# cg1316, RE70333p in Drosophila melanogaster [Q9VZE4]

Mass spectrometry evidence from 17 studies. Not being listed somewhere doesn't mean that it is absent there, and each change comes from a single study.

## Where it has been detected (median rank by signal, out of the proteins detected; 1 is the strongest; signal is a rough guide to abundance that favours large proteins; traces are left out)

testis | no. 720 of 5700 (1 study)
male accessory gland | no. 670 of 1500 (1 study)
S2 cells (Drosophila melanogaster with Cricket paralysis virus) | no. 660 of 1400 (1 study)
S2 cells | no. 670 of 1400 (1 study)
S2R+ cells | no. 1200 of 4200 (1 study)
head | no. 1700 of 5300 (3 studies, 1500 to 1900)
larva | no. 1800 of 5100 (2 studies, 1300 to 2300)
midgut | no. 1300 of 2400 (1 study)
prepupa | no. 3500 of 6900 (1 study)

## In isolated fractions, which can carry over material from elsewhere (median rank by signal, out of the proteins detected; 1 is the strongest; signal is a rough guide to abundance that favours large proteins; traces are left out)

Kc167 cells, nucleus | no. 290 of 3600 (1 study)
S2 cells, lipid droplets | no. 880 of 4100 (1 study)
L2-4 cells, final pellet | no. 910 of 3300 (1 study)

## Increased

salm knockdown vs wild type [indirect flight muscles of adult Drosophila melanogaster]: 2x (n=2)

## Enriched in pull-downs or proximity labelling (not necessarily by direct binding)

NTAP-Ph pull-down vs mock pull-down [anti-protein A pull-downs from cryo-milled Drosophila melanogaster embryos]: 2.4x (n=3)
Flag-Blanks pull-down vs untagged parental cells [anti-FLAG pull-downs from Drosophila melanogaster S2 cells]: quantified only in Flag-Blanks (n=3)
V5-Unr wild type pull-down vs empty vector pull-down [anti-V5 pull-downs from Drosophila SL2 cells depleted of endogenous Unr and transfected with V5-tagged Unr constructs or empty vector, UV crosslinked]: 2.8x (n=3)